# Homo sapiens BTC, Probetacellulin [P35070]

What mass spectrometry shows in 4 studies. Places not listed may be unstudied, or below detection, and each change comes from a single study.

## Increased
nsp15 K290A EndoU mutant vs wild-type SARS-CoV-2 (72 h) — human stem cell-derived lung alveolar type II epithelial cells — 2x (n=3)
ancestral SARS-CoV-2 (3 days) vs UV-inactivated ancestral virus — human Calu-3 lung adenocarcinoma cells — 2.2x (n=3)
ancestral SARS-CoV-2 (3 days) vs not infected — human Calu-3 lung adenocarcinoma cells — 2.5x (n=3)
alpha variant SARS-CoV-2 (3 days) vs not infected — human Calu-3 lung adenocarcinoma cells — 1.8x (n=3)
alpha variant SARS-CoV-2 (7 days) vs not infected — human Calu-3 lung adenocarcinoma cells — 2x (n=3)
IFN-γ (48 h) vs no IFN-γ, both with PTP4A1 siRNA — human NCI-H1944 lung adenocarcinoma cells — 1.7x (n=3)

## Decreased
squamous cell carcinoma vs adenocarcinoma — early-stage non-small cell lung cancer tumours — 1.7x (n=32)
large cell carcinoma vs adenocarcinoma — early-stage non-small cell lung cancer tumours — 1.4x (n=22)